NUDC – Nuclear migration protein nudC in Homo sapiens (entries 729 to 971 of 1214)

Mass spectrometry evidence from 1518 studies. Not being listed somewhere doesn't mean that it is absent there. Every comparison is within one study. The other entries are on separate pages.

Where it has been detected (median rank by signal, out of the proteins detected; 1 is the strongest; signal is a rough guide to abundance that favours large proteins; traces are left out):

* glioblastoma stem cells	rank 1100 of 2900 (2 studies, 450 to 1700)
* subcutaneous adipose tissue	rank 1200 of 3900 (2 studies, 1100 to 1300)
* anterior lens capsule	rank 1500 of 5500 (1 study)
* cardiac organoids	rank 1400 of 5200 (2 studies, 1400 to 1500)
* perirhinal cortex	rank 1400 of 4900 (1 study)
* thyroid gland	rank 1300 of 4100 (2 studies, 940 to 1600)
* pancreatic stroma	rank 890 of 2000 (1 study)
* endometrial stromal cells	rank 710 of 1300 (1 study)
* urinary bladder	rank 1400 of 4600 (1 study)
* heart	rank 1200 of 3500 (4 studies, 560 to 2200)
* CA1 region of hippocampus	rank 1500 of 5300 (1 study)
* colorectal adenoma	rank 1500 of 5200 (2 studies, 1400 to 1500)
* pheochromocytoma cells	rank 1200 of 3600 (1 study)
* iPSC-derived neural stem cells (Homo sapiens with Dengue virus)	rank 800 of 1500 (1 study)
* kidney	rank 1200 of 3200 (5 studies, 850 to 1600)
* NIH:OVCAR-3 cells	rank 1500 of 4900 (1 study)
* temporal artery	rank 1300 of 4200 (1 study)
* white matter	rank 1200 of 3100 (4 studies, 530 to 1700)
* exocrine pancreas	rank 1600 of 5800 (2 studies, 1300 to 1900)
* interventricular septum	rank 1500 of 5400 (1 study)
* ovary	rank 1300 of 3600 (2 studies, 1200 to 1300)
* intestinal organoid monolayers (Homo sapiens with microbial community)	rank 1700 of 6300 (1 study)
* hepatocyte spheroids	rank 1200 of 3200 (3 studies, 800 to 1400)
* aortic valve	rank 1300 of 3800 (1 study)
* blood	rank 660 of 950 (1 study)
* ReN-derived astrocytes	rank 1000 of 2300 (1 study)
* regulatory T cells	rank 1200 of 3100 (1 study)
* pelvis	rank 1600 of 5400 (1 study)
* pancreatic tumor epithelium	rank 1200 of 3200 (1 study)
* skin	rank 1300 of 3400 (10 studies, middle half 1100 to 1400)
* iPSC-derived neural stem cells	rank 830 of 1500 (1 study)
* femoral artery	rank 1300 of 3600 (1 study)
* Purkinje cells	rank 1300 of 3400 (1 study)
* 3D intestinal model (Homo sapiens with Entamoeba histolytica)	rank 770 of 1200 (1 study)
* fibroblastic foci	rank 1100 of 2700 (1 study)
* cytotrophoblast progenitor cells	rank 1200 of 2900 (1 study)
* oral squamous cell carcinoma	rank 1500 of 4600 (1 study)
* uterine fluid	rank 1100 of 2400 (1 study)
* occipital cortex	rank 1400 of 3800 (1 study)
* conventional CD4+ T cells	rank 1200 of 3000 (1 study)
* differentiated SH-SY5Y cells	rank 820 of 1300 (1 study)
* CD3+ T cells	rank 1300 of 3100 (1 study)
* induced hepatocytes	rank 1700 of 5900 (1 study)
* kidney cortex	rank 1500 of 4600 (2 studies, 1400 to 1600)
* spleen	rank 1300 of 3200 (1 study)
* monocytes (Homo sapiens with Zika virus)	rank 1200 of 2800 (1 study)
* QH cells	rank 1400 of 3500 (1 study)
* iris	rank 1200 of 2800 (1 study)
* blood platelets	rank 1200 of 2600 (4 studies, 1100 to 1300)
* skin organoid epidermis	rank 2000 of 7100 (1 study)
* amniotic fluid cells	rank 1100 of 2200 (2 studies, 900 to 1300)
* amygdala	rank 970 of 1700 (1 study)
* middle temporal gyrus	rank 1300 of 3200 (1 study)
* epidermal keratinocytes	rank 1400 of 3400 (2 studies, 710 to 2000)
* hepatocytes	rank 1400 of 3500 (7 studies, 850 to 1500)
* sensorimotor cortex	rank 1400 of 3200 (1 study)
* NCM460 cells	rank 880 of 1300 (1 study)
* infrarenal aorta	rank 1200 of 2300 (1 study)
* VM-Cub-1 cells	rank 1200 of 2400 (1 study)
* skeletal muscle	rank 1500 of 3700 (6 studies, 280 to 2700)
* gingival crevicular fluid (Homo sapiens with microbial community)	rank 1200 of 2500 (1 study)
* muscle-tendon tissue	rank 1300 of 3000 (1 study)
* teratoma	rank 1400 of 3400 (1 study)
* high-grade glioma	rank 1400 of 3500 (2 studies, 1300 to 1600)
* ventricular zone	rank 1200 of 2600 (1 study)
* pancreatic tumor stroma	rank 1100 of 1900 (1 study)
* iPSC-derived neural stem cells (Homo sapiens with Zika virus)	rank 940 of 1500 (1 study)
* brown adipocytes	rank 1400 of 3100 (1 study)
* low-grade serous ovarian cancer cells	rank 1400 of 3400 (1 study)
* kidney tubulointerstitium	rank 2100 of 6800 (1 study)
* neutrophils	rank 1400 of 2900 (5 studies, 460 to 2400)
* rectal cancer	rank 1600 of 4000 (1 study)
* dentate gyrus	rank 1800 of 4900 (1 study)
* SCC-25 cells	rank 1500 of 3300 (1 study)
* blood neutrophils	rank 1600 of 3900 (6 studies, 1300 to 2000)
* craniopharyngioma	rank 1600 of 3600 (1 study)
* motor cortex	rank 1500 of 3000 (1 study)
* adipose tissue mast cells	rank 1400 of 3000 (1 study)
* skin mast cells	rank 1400 of 2900 (1 study)
* CD8+ T cell clones	rank 1400 of 2800 (1 study)
* skeletal muscle myotubes	rank 1600 of 3600 (1 study)
* visceral adipose tissue	rank 1300 of 2400 (2 studies, 1300 to 1400)
* left ventricle myocardium	rank 1400 of 2700 (2 studies, 1200 to 1600)
* occipital artery	rank 1800 of 4200 (1 study)
* parietal cortex	rank 1700 of 3700 (1 study)
* carotid atherosclerotic plaque	rank 1500 of 3000 (2 studies, 940 to 2100)
* adipocytes	rank 1700 of 3700 (2 studies, 1400 to 2000)
* vertebra bone marrow	rank 2100 of 5400 (1 study)
* thyroid	rank 1300 of 1900 (1 study)
* medulla oblongata	rank 1500 of 2900 (1 study)
* right atrial appendage	rank 1800 of 3900 (1 study)
* CHLA-266 cells	rank 1500 of 2700 (1 study)
* placental villi (Homo sapiens with Zika virus)	rank 1600 of 3200 (1 study)
* circulating osteoprogenitor cells	rank 1600 of 2900 (1 study)
* skeletal muscle fibers	rank 1300 of 2000 (1 study)
* intracellular in epithelial cells (Pseudomonas aeruginosa with Homo sapiens)	rank 1900 of 4200 (1 study)
* N/TERT-1 keratinocytes	rank 2500 of 6900 (1 study)
* pelvis bone marrow	rank 2200 of 5500 (1 study)
* lymph node	rank 1400 of 2000 (1 study)
* esophageal epithelium	rank 1500 of 2500 (1 study)
* cortical plate	rank 1600 of 2600 (1 study)
* temporal lobe	rank 1900 of 3800 (1 study)
* jejunal mucosa	rank 2500 of 6400 (1 study)
* cultured adipocytes	rank 2400 of 6000 (1 study)
* endometrium	rank 2000 of 4000 (1 study)
* placental villi	rank 1800 of 3200 (1 study)
* meninges	rank 1600 of 2400 (1 study)
* anus	rank 1700 of 2600 (1 study)
* trigeminal ganglion	rank 1600 of 2300 (1 study)
* glioblastoma primary cells	rank 1900 of 3200 (1 study)
* right ventricle myocardium	rank 1700 of 2600 (1 study)
* prostate	rank 1700 of 2500 (3 studies, 1300 to 2000)
* macrophages	rank 2100 of 3900 (1 study)
* sonicate fluid	rank 1800 of 2700 (1 study)
* paraganglioma	rank 2100 of 3500 (1 study)
* organotypic epidermis	rank 3000 of 6700 (1 study)
* D283 Med cells	rank 3800 of 9600 (1 study)
* jejunal enterocytes	rank 3100 of 6200 (1 study)
* bile duct	rank 2900 of 4600 (1 study)

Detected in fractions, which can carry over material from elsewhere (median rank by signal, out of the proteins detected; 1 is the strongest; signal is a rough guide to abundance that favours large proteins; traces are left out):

* KM12L4a cells, culture medium	rank 77 of 2700 (1 study)
* Huh7 cells, cytoplasm	rank 120 of 5700 (1 study)
* K562 cells, NP-40-soluble fraction	rank 120 of 5400 (1 study)
* HEK293 cells, soluble fraction	rank 130 of 4300 (1 study)
* Jurkat cells, extracellular vesicles	rank 150 of 4600 (1 study)
* K562 cells, lysosomal insoluble fraction	rank 140 of 3600 (1 study)
* PANC-1 cells, culture medium	rank 120 of 2800 (1 study)
* Huh7 cells, culture medium	rank 90 of 1400 (1 study)
* fibroblasts, cytosol	rank 200 of 6100 (1 study)
* HEK293F cells, cytoplasm	rank 200 of 5700 (1 study)
* lung cancer cell lines, culture medium	rank 170 of 4100 (1 study)
* fibroblasts, cytosol (Homo sapiens with Murine respirovirus)	rank 200 of 5900 (1 study)
* apoptotic bodies, extracellular vesicles	rank 130 of 2200 (1 study)
* U937 cells, culture medium	rank 130 of 2100 (1 study)
* WI-26 fibroblasts, culture medium	rank 130 of 2000 (1 study)
* iPSC-derived astrocytes, culture medium	rank 180 of 3100 (1 study)
* naive pluripotent stem cells, chromatin	rank 240 of 5600 (1 study)
* BEAS-2B cells, cytoplasm	rank 200 of 3800 (1 study)
* HCC4018 cells, culture medium	rank 130 of 1500 (1 study)
* brain microvascular endothelial cells, culture medium	rank 140 of 1700 (1 study)
* HEK293 cells, cytosol	rank 160 of 2200 (2 studies, 150 to 160)
* MCF7 cells, cytosol	rank 100 of 810 (1 study)
* BxPC-3 cells, culture medium	rank 190 of 2600 (1 study)
* NCI-H358 cells in decellularized lung scaffold, extracellular matrix extract (Homo sapiens with Rattus norvegicus)	rank 200 of 3000 (1 study)
* endothelial cell-pericyte junctions, cell-cell junctions	rank 97 of 630 (1 study)
* MEG-01 cells, secretome	rank 190 of 2300 (1 study)
* NCI-H2081 cells, culture medium	rank 150 of 1400 (1 study)
* pancreatic cancer cells, culture medium	rank 150 of 1300 (1 study)
* K562 cells, lysosomes	rank 250 of 3700 (1 study)
* colorectal cancer cell lines, culture medium	rank 270 of 4100 (1 study)
* HEK293F cells, cytosol	rank 230 of 2900 (1 study)
* HEK293T cells, gel filtration complex fractions	rank 160 of 1500 (1 study)
* fibroblasts, culture medium	rank 84 of 400 (1 study)
* HBEC34-KT cells, culture medium	rank 160 of 1400 (1 study)
* MDA-MB-231 cells, cytosol	rank 280 of 4200 (1 study)
* pancreatic cancer cell lines, culture medium	rank 280 of 4100 (1 study)
* RKO cells, culture medium	rank 200 of 2200 (1 study)
* HEK293 cells, culture medium	rank 190 of 1900 (2 studies, 84 to 300)
* MCF7 cells, extracellular vesicles	rank 230 of 2600 (1 study)
* pancreatic cancer stem cells, culture medium	rank 170 of 1400 (1 study)
* ASC52telo cells, extracellular vesicles	rank 280 of 3700 (1 study)
* MIA PaCa-2 cells, soluble fraction	rank 210 of 2000 (1 study)
* HUVEC, culture medium	rank 260 of 3100 (1 study)
* MIA PaCa-2 cells, culture medium	rank 240 of 2600 (2 studies, 230 to 250)
* HCT116 cells, culture medium	rank 240 of 2400 (2 studies, 230 to 240)
* KU812 cells, RNA-binding proteome	rank 180 of 1400 (1 study)
* H1703 cells, culture medium	rank 170 of 1100 (1 study)
* H1299 cells, extracellular vesicles	rank 130 of 640 (1 study)
* glioblastoma cells, culture medium	rank 250 of 2300 (2 studies, 220 to 290)
* stem cells from human exfoliated deciduous teeth, culture medium	rank 240 of 2100 (1 study)
* 3D bone model, culture medium	rank 260 of 2300 (1 study)
* BLaER1 cells, chromatin	rank 380 of 4800 (1 study)
* COLO 205 cells, culture medium	rank 260 of 2200 (1 study)
* cancer-associated fibroblasts, culture medium	rank 360 of 4100 (1 study)
* breast cancer bone metastatic cells, Dact1 condensates	rank 190 of 1100 (1 study)
* PANC-1 cells, extracellular vesicles	rank 290 of 2500 (1 study)
* bone marrow mesenchymal stromal cells, culture medium	rank 250 of 1900 (1 study)
* HCT116 cells, cytoplasm	rank 310 of 3000 (2 studies, 290 to 330)
* iPSC-derived cardiomyocytes, culture medium	rank 230 of 1500 (1 study)
* H522 cells, culture medium	rank 210 of 1300 (1 study)
* LoVo cells, culture medium	rank 280 of 2100 (1 study)
* Ewing sarcoma xenograft tumors, plasma membrane (Homo sapiens with Mus musculus)	rank 260 of 1800 (1 study)
* HEK293T cells, FUS droplets	rank 300 of 2400 (1 study)
* C-33 A cells, cytoplasm	rank 300 of 2300 (1 study)
* HS-5 cells, culture medium	rank 280 of 1900 (1 study)
* MDA-MB-231 cells, culture medium	rank 330 of 2700 (3 studies, 220 to 330)
* umbilical vein endothelial cells, mitochondria (Homo sapiens with Acinetobacter baumannii)	rank 320 of 2600 (1 study)
* H1299 cells, nuclear inclusions	rank 380 of 3300 (1 study)
* Man-13 embryonic stem cells, culture medium	rank 320 of 2300 (1 study)
* H1650 cells, culture medium	rank 180 of 730 (1 study)
* LAPC-4 cells, extracellular vesicles	rank 510 of 5600 (1 study)
* HNSCC cell lines, culture medium	rank 380 of 3000 (1 study)
* induced pluripotent stem cells, culture medium	rank 280 of 1600 (1 study)
* OE21 cells, culture medium	rank 250 of 1200 (1 study)
* H1975 cells, culture medium	rank 250 of 1200 (1 study)
* prostate cancer cells, culture medium	rank 430 of 3600 (2 studies, 160 to 700)
* myotubes, culture medium	rank 360 of 2500 (1 study)
* pancreatic ductal adenocarcinoma cells, secretome	rank 400 of 3100 (1 study)
* HT-29 cells, culture medium	rank 340 of 2200 (1 study)
* H2228 cells, culture medium	rank 270 of 1300 (1 study)
* spinal cord, synaptoneurosomes	rank 550 of 5500 (1 study)
* HCT116 cells, extracellular vesicles	rank 320 of 1800 (1 study)
* Kelly cells, culture medium	rank 210 of 690 (1 study)
* LS1034 cells, culture medium	rank 600 of 5700 (1 study)
* bronchoalveolar lavage fluid, depleted of abundant proteins	rank 320 of 1700 (1 study)
* NB-19 cells, culture medium	rank 220 of 750 (1 study)
* HEK293T cells, extracellular vesicles	rank 470 of 3400 (2 studies, 420 to 530)
* LoVo cells, extracellular vesicles	rank 360 of 2000 (1 study)
* neuroblastoma tumoroids, culture medium	rank 290 of 1200 (1 study)
* COLO 205 cells, extracellular vesicles	rank 390 of 2100 (1 study)
* MOLM-14 cells, extracellular vesicles	rank 450 of 2800 (1 study)
* NCCIT cells, membranes	rank 500 of 3400 (1 study)
* KG-1a cells, SMA-resistant membranes	rank 440 of 2700 (1 study)
* dental pulp stem cells, culture medium	rank 420 of 2300 (1 study)
* MDA-MB-468 cells, culture medium	rank 440 of 2400 (1 study)
* seminal plasma, extracellular vesicles	rank 430 of 2200 (1 study)
* HEK293 cells, nucleoplasm	rank 570 of 4000 (1 study)
* engineered vascular tissue, soluble extract	rank 820 of 8100 (1 study)
* foreskin fibroblasts, cytoplasm	rank 710 of 5900 (1 study)
* JEG-3 cells, extracellular vesicles (Homo sapiens with Zika virus)	rank 380 of 1600 (1 study)
* HepG2 cells, culture medium	rank 320 of 1100 (1 study)
* fetal cortex cerebroids, cellular CHAPS-soluble fraction	rank 500 of 2700 (1 study)
* breast cancer cell lines, culture medium	rank 370 of 1500 (1 study)
* SiHa cells, cytoplasm	rank 450 of 2200 (1 study)
* MOLM-13 cells, mitochondria	rank 450 of 2100 (1 study)
* iPSC-derived motor neurons, synaptosomes	rank 570 of 3300 (1 study)
* NLF cells, plasma membrane	rank 650 of 4300 (1 study)
* kidney organoids, cellular fraction	rank 640 of 4100 (1 study)
* pancreatic cancer cell lines, cell surface	rank 600 of 3600 (1 study)
* HEK293T cells, lysosomes	rank 530 of 2700 (1 study)
* SW480 cells, culture medium	rank 620 of 3700 (2 studies, 360 to 870)
* brain, sarkosyl-insoluble fraction	rank 510 of 2500 (1 study)
* HPDE cells, culture medium	rank 470 of 2000 (1 study)
* MDA-MB-231 cells, extracellular vesicles	rank 490 of 2100 (2 studies, 410 to 570)
* HD-MB03 cells, nucleus	rank 500 of 2200 (1 study)
* keratinocytes, culture medium	rank 440 of 1600 (1 study)
* Expi293F cells, extracellular vesicles	rank 590 of 2900 (1 study)
* MDA-MB-231 cells, membranes	rank 730 of 4300 (1 study)
* IMR-5 cells, plasma membrane	rank 750 of 4500 (1 study)
* IMR-90 cells, soluble fraction	rank 940 of 7100 (1 study)
* brain microvascular endothelial cells, extracellular vesicles	rank 600 of 2900 (1 study)
* HCT116 cells, membranes	rank 700 of 3800 (1 study)
* metastatic melanoma tissue, extracellular vesicles	rank 880 of 6000 (1 study)
* MIA PaCa-2 cells, membranes	rank 550 of 2300 (1 study)